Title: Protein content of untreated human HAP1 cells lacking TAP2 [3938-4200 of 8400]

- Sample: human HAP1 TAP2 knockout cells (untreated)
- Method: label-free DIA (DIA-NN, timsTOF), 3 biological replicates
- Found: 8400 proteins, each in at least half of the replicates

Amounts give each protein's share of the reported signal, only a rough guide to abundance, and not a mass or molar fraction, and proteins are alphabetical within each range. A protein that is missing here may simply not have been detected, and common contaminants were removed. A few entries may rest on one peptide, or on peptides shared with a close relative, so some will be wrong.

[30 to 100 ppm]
AP2-associated protein kinase 1 (AAK1) [Q2M2I8]; Mth938 domain-containing protein (AAMDC) [Q9H7C9]; ATP-binding cassette sub-family B member 6 (ABCB6) [Q9NP58]; Phosphatidylserine lipase ABHD16A (ABHD16A) [O95870]; Acylphosphatase-1 (ACYP1) [P07311]; 2-aminoethanethiol dioxygenase (ADO) [Q96SZ5]; Adenylate kinase 4, mitochondrial (AK4) [P27144]; Retinal dehydrogenase 2 (ALDH1A2) [O94788]; Dol-P-Glc:Glc(2)Man(9)GlcNAc(2)-PP-Dol alpha-1,2-glucosyltransferase (ALG10/ALG10B) [Q5BKT4]; Ankyrin-3 (ANK3) [Q12955]; Ankyrin repeat domain-containing protein 46 (ANKRD46) [Q86W74]; Apoptotic protease-activating factor 1 (APAF1) [O14727]; Amyloid beta precursor protein binding family B member 1 (APBB1) [O00213]; Brefeldin A-inhibited guanine nucleotide-exchange protein 1 (ARFGEF1) [Q9Y6D6]; Brefeldin A-inhibited guanine nucleotide-exchange protein 2 (ARFGEF2) [Q9Y6D5]; Armadillo repeat-containing protein 6 (ARMC6) [Q6NXE6]; LisH domain-containing protein ARMC9 (ARMC9) [Q7Z3E5]; Ankyrin repeat and SOCS box protein 6 (ASB6) [Q9NWX5]; Autophagy-related protein 2 homolog B (ATG2B) [Q96BY7]; Autophagy-related protein 9A (ATG9A) [Q7Z3C6]; ATP synthase F(1) complex subunit epsilon, mitochondrial (ATP5F1E/ATP5F1EP2) [P56381]; ATP synthase F(0) complex subunit j, mitochondrial (ATP5MJ) [P56378]; V-type proton ATPase subunit d 1 (ATP6V0D1) [P61421]; V-type proton ATPase subunit D (ATP6V1D) [Q9Y5K8]; Cell death regulator Aven (AVEN) [Q9NQS1]; Ubiquitin carboxyl-terminal hydrolase BAP1 (BAP1) [Q92560]; Branched-chain-amino-acid aminotransferase, mitochondrial (BCAT2) [O15382].
Mitochondrial chaperone BCS1 (BCS1L) [Q9Y276]; Calcineurin-binding protein cabin-1 (CABIN1) [Q9Y6J0]; Guided entry of tail-anchored proteins factor CAMLG (CAMLG) [P49069]; F-actin-uncapping protein LRRC16A (CARMIL1) [Q5VZK9]; Core-binding factor subunit beta (CBFB) [Q13951]; Coiled-coil domain-containing protein 137 (CCDC137) [Q6PK04]; Coiled-coil domain-containing protein 22 (CCDC22) [O60826]; Cyclin-T1 (CCNT1) [O60563]; Vacuolar fusion protein CCZ1 homolog B (CCZ1B/CCZ1) [P86790]; Cdc42 effector protein 1 (CDC42EP1) [Q00587]; Cyclin-dependent kinase inhibitor 1B (CDKN1B) [P46527]; Chromodomain Y-like protein (CDYL) [Q9Y232]; Centrosomal protein of 78 kDa (CEP78) [Q5JTW2]; Ceramide transfer protein (CERT1) [Q9Y5P4]; Cilia- and flagella-associated protein 157 (CFAP157) [Q5JU67]; Carbohydrate sulfotransferase 14 (CHST14) [Q8NCH0]; Cip1-interacting zinc finger protein (CIZ1) [Q9ULV3]; Cytoskeleton-associated protein 2 (CKAP2) [Q8WWK9]; Creatine kinase M-type (CKM) [P06732]; Cyclin-dependent kinases regulatory subunit 1 (CKS1B) [P61024]; Conserved oligomeric Golgi complex subunit 5 (COG5) [Q9UP83]; COMM domain-containing protein 9 (COMMD9) [Q9P000]; Atypical kinase COQ8A, mitochondrial (COQ8A) [Q8NI60]; Ubiquinone biosynthesis protein COQ9, mitochondrial (COQ9) [O75208]; Cleavage stimulation factor subunit 2 tau variant (CSTF2T) [Q9H0L4]; CTTNBP2 N-terminal-like protein (CTTNBP2NL) [Q9P2B4]; Spliceosome-associated protein CWC15 homolog (CWC15) [Q9P013].
Spliceosome-associated protein CWC27 homolog (CWC27) [Q6UX04]; DDB1- and CUL4-associated factor 5 (DCAF5) [Q96JK2]; mRNA-decapping enzyme 1A (DCP1A) [Q9NPI6]; DENN domain-containing protein 4C (DENND4C) [Q5VZ89]; Deoxyhypusine synthase (DHPS) [P49366]; DnaJ homolog subfamily B member 4 (DNAJB4) [Q9UDY4]; Mitochondrial import inner membrane translocase subunit TIM14 (DNAJC19) [Q96DA6]; Dedicator of cytokinesis protein 9 (DOCK9) [Q9BZ29]; Sister chromatid cohesion protein DCC1 (DSCC1) [Q9BVC3]; tRNA-dihydrouridine(20) synthase [NAD(P)+]-like (DUS2) [Q9NX74]; Eukaryotic elongation factor 2 kinase (EEF2K) [O00418]; EARP and GARP complex-interacting protein 1 (EIPR1) [Q53HC9]; Very long chain fatty acid elongase 5 (ELOVL5) [Q9NYP7]; EGF domain-specific O-linked N-acetylglucosamine transferase (EOGT) [Q5NDL2]; General transcription and DNA repair factor IIH helicase subunit XPD (ERCC2) [P18074]; Erlin-1 (ERLIN1) [O75477]; Electron transfer flavoprotein-ubiquinone oxidoreductase, mitochondrial (ETFDH) [Q16134]; Persulfide dioxygenase ETHE1, mitochondrial (ETHE1) [O95571]; Exocyst complex component 3 (EXOC3) [O60645]; Exocyst complex component 5 (EXOC5) [O00471]; Serine protease FAM111B (FAM111B) [Q6SJ93]; Glycosaminoglycan xylosylkinase (FAM20B) [O75063]; Protein FAM234A (FAM234A) [Q9H0X4]; F-box only protein 3 (FBXO3) [Q9UK99]; F-box only protein 6 (FBXO6) [Q9NRD1]; F-box only protein 7 (FBXO7) [Q9Y3I1]; F-box/WD repeat-containing protein 11 (FBXW11) [Q9UKB1].
FH1/FH2 domain-containing protein 1 (FHOD1) [Q9Y613]; FK506-binding protein-like (FKBPL) [Q9UIM3]; Lysosomal acid glucosylceramidase (GBA1) [P04062]; Grancalcin (GCA) [P28676]; Gem-associated protein 8 (GEMIN8) [Q9NWZ8]; Ribosome-releasing factor 2, mitochondrial (GFM2) [Q969S9]; DNA replication complex GINS protein PSF1 (GINS1) [Q14691]; Glycosyltransferase 8 domain-containing protein 1 (GLT8D1) [Q68CQ7]; Ganglioside GM2 activator (GM2A) [P17900]; Guanine nucleotide-binding protein G(I)/G(S)/G(O) subunit gamma-12 (GNG12) [Q9UBI6]; Dihydroxyacetone phosphate acyltransferase (GNPAT) [O15228]; Golgin subfamily A member 7 (GOLGA7) [Q7Z5G4]; Golgi phosphoprotein 3-like (GOLPH3L) [Q9H4A5]; Protein GPR107 (GPR107) [Q5VW38]; G-protein coupled receptor-associated sorting protein 2 (GPRASP2) [Q96D09]; Transcription initiation factor IIE subunit beta (GTF2E2) [P29084]; G2 and S phase-expressed protein 1 (GTSE1) [Q9NYZ3]; HAUS augmin-like complex subunit 1 (HAUS1) [Q96CS2]; Haloacid dehalogenase-like hydrolase domain-containing protein 2 (HDHD2) [Q9H0R4]; Probable E3 ubiquitin-protein ligase HERC4 (HERC4) [Q5GLZ8]; Putative HLA class I histocompatibility antigen, alpha chain H (HLA-H) [P01893]; Porphobilinogen deaminase (HMBS) [P08397]; Homeobox protein Hox-A13 (HOXA13) [P31271]; Heparanase (HPSE) [Q9Y251]; Heat shock 70 kDa protein 13 (HSPA13) [P48723]; Huntingtin-interacting protein K (HYPK) [Q9NX55]; Inverted formin-2 (INF2) [Q27J81].
Type II inositol 1,4,5-trisphosphate 5-phosphatase (INPP5B) [P32019]; Integrator complex subunit 7 (INTS7) [Q9NVH2]; Interferon regulatory factor 2-binding protein 2 (IRF2BP2) [Q7Z5L9]; Integrin alpha-4 (ITGA4) [P13612]; Integrin alpha-6 (ITGA6) [P23229]; Alpha-ketoglutarate dehydrogenase component 4 (KGD4) [P82909]; KH homology domain-containing protein 4 (KHDC4) [Q7Z7F0]; Kinesin-like protein KIF3A (KIF3A) [Q9Y496]; Kinesin light chain 4 (KLC4) [Q9NSK0]; Protein KTI12 homolog (KTI12) [Q96EK9]; EKC/KEOPS complex subunit LAGE3 (LAGE3) [Q14657]; Laminin subunit beta-2 (LAMB2) [P55268]; LIM and senescent cell antigen-like-containing domain protein 1 (LIMS1) [P48059]; Endoplasmic reticulum junction formation protein lunapark (LNPK) [Q9C0E8]; LON peptidase N-terminal domain and RING finger protein 2 (LONRF2) [Q1L5Z9]; Leucine zipper protein 1 (LUZP1) [Q86V48]; Mitotic spindle assembly checkpoint protein MAD2B (MAD2L2) [Q9UI95]; Lysosomal alpha-mannosidase (MAN2B1) [O00754]; Amine oxidase [flavin-containing] A (MAOA) [P21397]; Dual specificity mitogen-activated protein kinase kinase 3 (MAP2K3) [P46734]; Ensconsin (MAP7) [Q14244]; MAP7 domain-containing protein 1 (MAP7D1) [Q3KQU3]; MAP kinase-activated protein kinase 5 (MAPKAPK5) [Q8IW41]; E3 ubiquitin-protein ligase MARCHF5 (MARCHF5) [Q9NX47]; Membrane-bound glycerophospholipid O-acyltransferase 2 (MBOAT2) [Q6ZWT7]; Calcium uptake protein 1, mitochondrial (MICU1) [Q9BPX6]; Protein Mis18-alpha (MIS18A) [Q9NYP9].
Muskelin (MKLN1) [Q9UL63]; Large ribosomal subunit protein uL10m (MRPL10) [Q7Z7H8]; Large ribosomal subunit protein mL63 (MRPL57) [Q9BQC6]; Small ribosomal subunit protein mS33 (MRPS33) [Q9Y291]; ATP synthase F(0) complex subunit a (MT-ATP6) [P00846]; Phosphatidylinositol-3,5-bisphosphate 3-phosphatase MTMR6 (MTMR6) [Q9Y217]; Multivesicular body subunit 12A (MVB12A) [Q96EY5]; Unconventional myosin-IXb (MYO9B) [Q13459]; N-alpha-acetyltransferase 35, NatC auxiliary subunit (NAA35) [Q5VZE5]; Glutamine-dependent NAD(+) synthetase (NADSYN1) [Q6IA69]; Alpha-N-acetylgalactosaminidase (NAGA) [P17050]; Nuclear distribution protein nudE homolog 1 (NDE1) [Q9NXR1]; NADH dehydrogenase [ubiquinone] 1 alpha subcomplex subunit 11 (NDUFA11) [Q86Y39]; Sialidase-1 (NEU1) [Q99519]; Nuclear factor 1 C-type (NFIC) [P08651]; Histone-lysine N-methyltransferase NSD3 (NSD3) [Q9BZ95]; Kinetochore protein Nuf2 (NUF2) [Q9BZD4]; Nucleoporin NUP42 (NUP42) [O15504]; ADP-ribose glycohydrolase OARD1 (OARD1) [Q9Y530]; Protein Mis18-beta (OIP5) [O43482]; Oxysterol-binding protein-related protein 3 (OSBPL3) [Q9H4L5]; Pre-B-cell leukemia transcription factor 2 (PBX2) [P40425]; Pterin-4-alpha-carbinolamine dehydratase 2 (PCBD2) [Q9H0N5]; Programmed cell death protein 7 (PDCD7) [Q8N8D1]; Protein disulfide-isomerase A5 (PDIA5) [Q14554]; PHD finger protein 23 (PHF23) [Q9BUL5]; PHD finger protein 3 (PHF3) [Q92576].
PHD and RING finger domain-containing protein 1 (PHRF1) [Q9P1Y6]; PIN2/TERF1-interacting telomerase inhibitor 1 (PINX1) [Q96BK5]; Plastin-1 (PLS1) [Q14651]; Mismatch repair endonuclease PMS2 (PMS2) [P54278]; Pyridoxine-5'-phosphate oxidase (PNPO) [Q9NVS9]; Protein O-glucosyltransferase 1 (POGLUT1) [Q8NBL1]; DNA polymerase subunit gamma-2 (POLG2) [Q9UHN1]; DNA polymerase kappa (POLK) [Q9UBT6]; DNA-directed RNA polymerase II subunit RPB9 (POLR2I) [P36954]; DNA-directed RNA polymerase III subunit RPC2 (POLR3B) [Q9NW08]; Nuclear envelope pore membrane protein POM 121C (POM121C) [A8CG34]; Liprin-alpha-1 (PPFIA1) [Q13136]; RING-type E3 ubiquitin-protein ligase PPIL2 (PPIL2) [Q13356]; Phostensin (PPP1R18) [Q6NYC8]; Serine/threonine-protein phosphatase 6 regulatory subunit 2 (PPP6R2) [O75170]; Protein arginine N-methyltransferase 7 (PRMT7) [Q9NVM4]; Phosphoribosyl pyrophosphate synthase-associated protein 1 (PRPSAP1) [Q14558]; Proline-rich protein 36 (PRR36) [Q9H6K5]; Pumilio homolog 2 (PUM2) [Q8TB72]; Poliovirus receptor (PVR) [P15151]; Glutaminyl-peptide cyclotransferase-like protein (QPCTL) [Q9NXS2]; Ras-related protein Rab-12 (RAB12) [Q6IQ22]; Ras-related protein Rab-6B (RAB6B) [Q9NRW1]; Rab GTPase-activating protein 1 (RABGAP1) [Q9Y3P9]; Rab5 GDP/GTP exchange factor (RABGEF1) [Q9UJ41]; DNA repair protein RAD51 homolog 3 (RAD51C) [O43502]; Retinoic acid-induced protein 1 (RAI1) [Q7Z5J4].
Ran-binding protein 10 (RANBP10) [Q6VN20]; Ras GTPase-activating protein 1 (RASA1) [P20936]; RNA-binding protein with multiple splicing 2 (RBPMS2) [Q6ZRY4]; RCC1-like G exchanging factor-like protein (RCC1L) [Q96I51]; Receptor expression-enhancing protein 4 (REEP4) [Q9H6H4]; RAB11-binding protein RELCH (RELCH) [Q9P260]; MHC class II regulatory factor RFX1 (RFX1) [P22670]; Serine/threonine-protein kinase RIO1 (RIOK1) [Q9BRS2]; E3 ubiquitin-protein ligase RNF149 (RNF149) [Q8NC42]; E3 ubiquitin-protein ligase RNF185 (RNF185) [Q96GF1]; Rho-associated protein kinase 1 (ROCK1) [Q13464]; Retinitis pigmentosa 9 protein (RP9) [Q8TA86]; Ribonucleoside-diphosphate reductase subunit M2 B (RRM2B) [Q7LG56]; Ribosomal RNA-processing protein 7 homolog A (RRP7A) [Q9Y3A4]; Replication termination factor 2 (RTF2) [Q9BY42]; NAD(P)H oxidoreductase RTN4IP1, mitochondrial (RTN4IP1) [Q8WWV3]; Protein S100-A13 (S100A13) [Q99584]; SAC3 domain-containing protein 1 (SAC3D1) [A6NKF1]; Protein SCAF11 (SCAF11) [Q99590]; Succinate dehydrogenase cytochrome b560 subunit, mitochondrial (SDHC) [Q99643]; Probable helicase senataxin (SETX) [Q7Z333]; Endophilin-A3 (SH3GL3) [Q99963]; Mitochondrial carnitine/acylcarnitine carrier protein (SLC25A20) [O43772]; Sodium-coupled neutral amino acid symporter 2 (SLC38A2) [Q96QD8]; Sodium bicarbonate cotransporter 3 (SLC4A7) [Q9Y6M7]; Sodium-dependent multivitamin transporter (SLC5A6) [Q9Y289]; Pre-mRNA-splicing factor SLU7 (SLU7) [O95391].
SWI/SNF-related matrix-associated actin-dependent regulator of chromatin subfamily D member 3 (SMARCD3) [Q6STE5]; Nonsense-mediated mRNA decay factor SMG8 (SMG8) [Q8ND04]; Alpha-synuclein (SNCA) [P37840]; Sorting nexin-33 (SNX33) [Q8WV41]; Spermatogenesis-associated serine-rich protein 2 (SPATS2) [Q86XZ4]; Syntaxin-5 (STX5) [Q13190]; Small ubiquitin-related modifier 1 (SUMO1) [P63165]; SUN domain-containing protein 1 (SUN1) [O94901]; Surfeit locus protein 1 (SURF1) [Q15526]; Surfeit locus protein 2 (SURF2) [Q15527]; Synaptojanin-1 (SYNJ1) [O43426]; KICSTOR complex protein SZT2 (SZT2) [Q5T011]; Protein TANC1 (TANC1) [Q9C0D5]; Protein TANC2 (TANC2) [Q9HCD6]; Tudor and KH domain-containing protein (TDRKH) [Q9Y2W6]; tRNA (32-2'-O)-methyltransferase regulator THADA (THADA) [Q6YHU6]; Voltage-gated monoatomic cation channel TMEM109 (TMEM109) [Q9BVC6]; Mitochondrial import receptor subunit TOM5 homolog (TOMM5) [Q8N4H5]; EKC/KEOPS complex subunit TPRKB (TPRKB) [Q9Y3C4]; TNF receptor-associated factor 2 (TRAF2) [Q12933]; Trafficking protein particle complex subunit 11 (TRAPPC11) [Q7Z392]; Trafficking protein particle complex subunit 13 (TRAPPC13) [A5PLN9]; E3 ubiquitin-protein ligase TRIM65 (TRIM65) [Q6PJ69]; TRIO and F-actin-binding protein (TRIOBP) [Q9H2D6]; Activating signal cointegrator 1 (TRIP4) [Q15650]; tRNA (guanine(37)-N(1))-methyltransferase (TRMT5) [Q32P41]; Transcription termination factor 1 (TTF1) [Q15361].
Ubiquitin-associated domain-containing protein 2 (UBAC2) [Q8NBM4]; Ubiquitin-conjugating enzyme E2 J1 (UBE2J1) [Q9Y385]; UbiA prenyltransferase domain-containing protein 1 (UBIAD1) [Q9Y5Z9]; E3 ubiquitin-protein ligase UBR1 (UBR1) [Q8IWV7]; E3 ubiquitin-protein ligase UBR2 (UBR2) [Q8IWV8]; UV radiation resistance-associated gene protein (UVRAG) [Q9P2Y5]; Valine--tRNA ligase, mitochondrial (VARS2) [Q5ST30]; Vacuolar protein sorting-associated protein 26B (VPS26B) [Q4G0F5]; Vacuolar protein sorting-associated protein 28 homolog (VPS28) [Q9UK41]; Vacuolar protein sorting-associated protein 33A (VPS33A) [Q96AX1]; Putative WAS protein family homolog 3 (WASH3P/WASH2P) [C4AMC7]; WAS/WASL-interacting protein family member 2 (WIPF2) [Q8TF74]; Serine/threonine-protein kinase WNK2 (WNK2) [Q9Y3S1]; DNA repair protein XRCC3 (XRCC3) [O43542]; Threonylcarbamoyl-AMP synthase (YRDC) [Q86U90]; Zinc finger CCHC domain-containing protein 3 (ZCCHC3) [Q9NUD5]; Palmitoyltransferase ZDHHC13 (ZDHHC13) [Q8IUH4]; Zinc finger protein 148 (ZNF148) [Q9UQR1]; Zinc finger protein 462 (ZNF462) [Q96JM2]; E3 ubiquitin-protein ligase ZNRF2 (ZNRF2) [Q8NHG8].